NMT1 Glycylpeptide N-tetradecanoyltransferase in Oryctolagus cuniculus

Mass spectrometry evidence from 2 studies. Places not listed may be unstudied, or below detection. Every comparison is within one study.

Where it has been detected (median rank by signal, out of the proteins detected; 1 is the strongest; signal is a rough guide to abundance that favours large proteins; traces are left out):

liver — rank 420 of 1100 (1 study)
liver (Oryctolagus cuniculus with Rabbit haemorrhagic disease virus) — rank 540 of 1200 (1 study)
heart left ventricle — rank 1000 of 4300 (1 study)